== Osbpl2 Oxysterol-binding protein-related protein 2, Mus musculus ==

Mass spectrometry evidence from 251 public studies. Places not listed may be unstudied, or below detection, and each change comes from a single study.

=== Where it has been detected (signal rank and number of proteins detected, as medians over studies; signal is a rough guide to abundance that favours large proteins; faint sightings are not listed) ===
- midbrain  no. 1000 of 5100 (1 study)
- Hoxb8-derived neutrophils  no. 1100 of 3900 (1 study)
- cultured hippocampal neurons  no. 1300 of 4400 (1 study)
- lung fibroblasts  no. 1900 of 7100 (1 study)
- Paneth cells (Mus musculus with Salmonella enterica)  no. 1600 of 4600 (1 study)
- pancreas  no. 2200 of 7400 (2 studies, 1500 to 2800)
- Paneth cells  no. 1700 of 4600 (1 study)
- cortex  no. 2200 of 6700 (1 study)
- thalamus  no. 2600 of 8800 (1 study)
- nucleus accumbens  no. 2100 of 5400 (1 study)
- hippocampal neurons  no. 2400 of 7300 (2 studies, 1900 to 3000)
- cortical neurons  no. 2100 of 5500 (6 studies, 1500 to 3200)
- hippocampal CA pyramidal cell layer  no. 1800 of 3800 (1 study)
- muscle stem cells  no. 2400 of 6900 (1 study)
- primary neurons  no. 2800 of 9200 (1 study)
- cortical neurons (Mus musculus with West Nile virus)  no. 2100 of 4800 (1 study)
- embryo head  no. 2600 of 7400 (1 study)
- cerebellum  no. 2600 of 6600 (5 studies, 1800 to 3900)
- hypothalamus  no. 2600 of 6300 (5 studies, 1700 to 3100)
- cerebral cortex  no. 2700 of 6700 (6 studies, 2300 to 3300)
- pancreatic islets  no. 2900 of 7200 (4 studies, 2800 to 3500)
- brain  no. 2600 of 5900 (26 studies, middle half 2400 to 3100)
- bone marrow neutrophils  no. 2100 of 3800 (2 studies, 2000 to 2200)
- retina  no. 2600 of 5800 (7 studies, 1600 to 3700)
- bone marrow  no. 3000 of 7600 (2 studies, 2900 to 3200)
- blood myeloid cells  no. 2700 of 6000 (1 study)
- gastric epithelial cells  no. 2400 of 4400 (1 study)
- striatum  no. 2700 of 5700 (7 studies, 1000 to 3600)
- hippocampus  no. 2500 of 4900 (24 studies, middle half 2200 to 2800)
- large intestine  no. 3100 of 7300 (1 study)
- adipose tissue  no. 3000 of 6500 (1 study)
- lung neutrophils  no. 2400 of 4200 (1 study)
- embryonic cerebral cortex  no. 2900 of 6200 (2 studies, 2400 to 3500)
- epididymal white adipose tissue  no. 2900 of 6200 (3 studies, 1300 to 4300)
- spinal cord  no. 2200 of 3500 (3 studies, 2100 to 2700)
- stomach  no. 3300 of 7700 (3 studies, 3200 to 4000)
- E0771 cells  no. 3000 of 6000 (1 study)
- prefrontal cortex  no. 2800 of 5500 (2 studies)
- synovial fluid cells  no. 2200 of 3100 (1 study)
- neural retina  no. 3100 of 6200 (2 studies, 3000 to 3100)
- submandibular gland  no. 2400 of 3900 (1 study)
- Th2 cells  no. 3400 of 7200 (1 study)
- dentate gyrus granule cell layer  no. 2400 of 3700 (1 study)
- T cells  no. 3600 of 7400 (1 study)
- subcutaneous adipose tissue  no. 3900 of 8700 (1 study)
- sublingual gland  no. 2600 of 3900 (1 study)
- activated B cells  no. 3700 of 7800 (2 studies, 2900 to 4400)
- forebrain  no. 3600 of 7600 (1 study)
- brainstem  no. 2900 of 5000 (2 studies, 2300 to 3600)
- cardiomyocytes  no. 3200 of 5800 (2 studies, 3000 to 3400)
- olfactory bulb  no. 2900 of 4800 (2 studies, 1900 to 3900)
- glomeruli  no. 4100 of 9700 (1 study)
- γδT17 cells  no. 3300 of 6100 (1 study)
- visceral adipose tissue  no. 3900 of 8700 (1 study)
- naive CD4+ T cells  no. 2600 of 3800 (1 study)
- C2C12 cells  no. 3600 of 7200 (1 study)
- cortico-hippocampal neurons  no. 2600 of 3800 (1 study)
- podocytes  no. 3700 of 7400 (1 study)
- AML cells  no. 3200 of 5600 (1 study)
- bone marrow inflammatory monocytes  no. 3600 of 6700 (1 study)
- microglia  no. 3800 of 7400 (3 studies, 280 to 4000)
- heart  no. 3300 of 5500 (5 studies, 1900 to 4500)
- cortical cultures (Mus musculus with Human alphaherpesvirus 1)  no. 2800 of 4100 (1 study)
- lung  no. 3900 of 7900 (7 studies, 2500 to 4800)
- colon epithelial cells  no. 3800 of 7300 (2 studies, 2900 to 4700)
- corpus callosum  no. 3200 of 5100 (2 studies, 3000 to 3400)
- B cells  no. 3800 of 7000 (2 studies, 3500 to 4100)
- NIH-3T3 cells  no. 3800 of 6800 (1 study)
- late 2-cell embryo  no. 3300 of 5200 (2 studies)
- tenocytes  no. 3600 of 6200 (1 study)
- brown adipose tissue  no. 3600 of 6100 (3 studies, 3300 to 3900)
- embryonic stem cells  no. 3900 of 7200 (1 study)
- gonadal adipose tissue  no. 3700 of 6400 (1 study)
- cancer-associated fibroblasts  no. 3500 of 5500 (1 study)
- kidney  no. 3800 of 6600 (9 studies, middle half 3600 to 4300)
- LM3 cells  no. 3600 of 5800 (1 study)
- soleus muscle  no. 3300 of 4900 (2 studies, 3100 to 3500)
- BV-2 cells  no. 4300 of 8100 (1 study)
- spinal cord macrophages  no. 4300 of 8400 (1 study)
- immortalized bone marrow-derived macrophages  no. 3400 of 5100 (1 study)
- sciatic nerve  no. 3900 of 6700 (4 studies, 2000 to 4400)
- thoracic aorta  no. 4300 of 7900 (1 study)
- liver  no. 4100 of 7300 (14 studies, middle half 3200 to 4700)
- spinal cord stem cell cultures  no. 4300 of 7700 (1 study)
- bone marrow-derived macrophages  no. 3900 of 6200 (3 studies, 2900 to 3900)
- heart left ventricle  no. 3500 of 5000 (1 study)
- CD8+ T cells  no. 4000 of 6600 (3 studies, 3900 to 5200)
- cultured microglia  no. 4100 of 7000 (1 study)
- subcutaneous white adipose tissue  no. 3900 of 6100 (3 studies, 3700 to 5200)
- colon  no. 4700 of 8800 (3 studies, 2700 to 4700)
- mIMCD3 cells  no. 3700 of 5400 (1 study)
- dorsal root ganglion  no. 4400 of 7900 (3 studies, 3500 to 4800)
- small cell lung cancer cells  no. 3800 of 5700 (1 study)
- embryonic fibroblasts  no. 4200 of 6900 (9 studies, middle half 3800 to 4800)
- blood progenitor cells  no. 4600 of 8300 (1 study)
- neuroblastoma tumor  no. 4600 of 8200 (2 studies, 4000 to 5200)
- astrocytes  no. 4100 of 6200 (1 study)
- hepatoma cells  no. 4800 of 8600 (1 study)
- distal colon  no. 4000 of 6000 (1 study)
- paw skin  no. 4300 of 6900 (2 studies, 4200 to 4500)
- intestine  no. 4700 of 8000 (1 study)
- gonadal white adipocytes  no. 4600 of 7600 (1 study)
- Hepa 1-6 cells  no. 4700 of 7800 (1 study)
- thymus  no. 4800 of 7900 (2 studies, 4600 to 4900)
- spleen  no. 4900 of 8200 (6 studies, 3500 to 5800)
- primary myoblasts  no. 4200 of 6000 (1 study)
- pancreatic cancer cells  no. 4600 of 7100 (1 study)
- ML-1 cells  no. 4600 of 7100 (1 study)
- fibroblasts  no. 4900 of 7900 (1 study)
- hematopoietic progenitor cells  no. 4500 of 6600 (1 study)
- small intestine  no. 4600 of 6900 (1 study)
- cytotoxic T cells  no. 4500 of 6700 (2 studies, 4400 to 4700)
- intestinal epithelial cells  no. 4800 of 7300 (1 study)
- spermatogonia  no. 4800 of 7300 (1 study)
- lymph node T cells  no. 4800 of 7000 (1 study)
- MIN6 cells  no. 5300 of 8300 (1 study)
- hippocampal graft (Homo sapiens with Mus musculus)  no. 5000 of 7600 (1 study)
- CD4+ T cells  no. 4900 of 7100 (1 study)
- ovary  no. 5400 of 7900 (1 study)
- kidney glomerulus  no. 5800 of 8800 (1 study)
- IMG microglial cells  no. 5600 of 8100 (1 study)
- testis  no. 5900 of 8400 (3 studies, 2300 to 6900)

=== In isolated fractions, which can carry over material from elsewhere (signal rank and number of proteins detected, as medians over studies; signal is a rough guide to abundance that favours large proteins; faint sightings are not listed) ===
- cortical neuron neurites, neurites  no. 1200 of 4500 (1 study)

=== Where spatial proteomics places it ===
- cytoplasm  liver

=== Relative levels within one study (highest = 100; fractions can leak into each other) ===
- brain 100, large intestine 58, stomach 55, lung 54, down to kidney 28

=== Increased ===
- 8-cell embryo vs 4-cell embryo, in mouse oocytes and preimplantation embryos: 1.9-fold (n=3)
- day 3 vs day 0 of reprogramming, CYLD-deficient, in mouse embryonic fibroblasts and early iPSC colonies during reprogramming with Yamanaka factors: 3.6-fold (n=3)
- Clpp knockout vs control, both with non-targeting siRNA, in immortalized mouse embryonic fibroblasts: quantified only in CLPP KO (n=3)
- Clpp knockout plus Lonp1 knockdown vs control, in immortalized mouse embryonic fibroblasts: quantified only in CLPP KO + LONP1 KD (n=3)
- 50 nM rapamycin (40 h) vs DMSO in control cells, in mouse EPP2 pancreatic cancer cells with doxycycline-induced Cas9: 1.6-fold (n=5)
- day 4 neutrophils vs day 0 progenitors, control cells, in neutrophils differentiated from mouse Hoxb8 cells for 4 days vs mouse Hoxb8 cell-derived progenitors, before differentiation: 6.4-fold (n=3)
- Foxn1 overexpression vs GFP control, both in hypoxia, in cultured mouse keratinocytes co-cultured with dermal fibroblasts: 2-fold
- liver-specific Lonp1 knockout vs wild type, in liver of mice: 1.6-fold (n=3)
- postnatal day 5 vs day 2, in oocytes isolated from mouse ovaries: 5.5-fold (n=6)
- zygotene vs leptotene spermatocytes, in sorted male germ cells from mouse testis: 1.7-fold (n=3)

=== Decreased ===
- activated vs naive, in primary B cells from mouse lymph nodes: 2-fold (n=3)
- anti-CD40 (40 h) vs naive, in B cells purified from lymph nodes of adult C57BL/6 mice: 1.6-fold (n=3)
- anti-CD40 + IL-4 (40 h) vs naive, in B cells purified from lymph nodes of adult C57BL/6 mice: 1.8-fold (n=3)
- anti-IgM + anti-CD40 (40 h) vs naive, in B cells purified from lymph nodes of adult C57BL/6 mice: 1.5-fold (n=3)
- anti-IgM + anti-CD40 + IL-4 (40 h) vs naive, in B cells purified from lymph nodes of adult C57BL/6 mice: 2.1-fold (n=3)
- anti-IgM + IL-4 (40 h) vs naive, in B cells purified from lymph nodes of adult C57BL/6 mice: 1.7-fold (n=3)
- wild-type C. rodentium-attached cells (6 dpi) vs uninfected, in EpCAM+ colonic epithelial cells sorted from distal colon of C57BL/6 mice: 2.3-fold (n=3)
- CRM12 C. rodentium-attached cells (6 dpi) vs uninfected, in EpCAM+ colonic epithelial cells sorted from distal colon of C57BL/6 mice: 2.3-fold (n=3)
- wild-type Citrobacter rodentium infection vs uninfected, in intestinal epithelial cells isolated from the colon of mice: 1.4-fold (n=2)

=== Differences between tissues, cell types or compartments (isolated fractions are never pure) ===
- isolated brain endothelial cells vs full brain tissue, in Mus musculus: 2.4-fold lower (n=4)
- dorsal spinal cord vs dorsal root ganglia, in Mus musculus: 1.5-fold higher (n=6)
- kidney vs brain, in Mus musculus: 1.4-fold lower (n=2)
- liver vs brain, in Mus musculus: 1.4-fold lower (n=2)
- nucleus vs whole cell input, in mouse neural stem cells: 2.1-fold lower (n=4)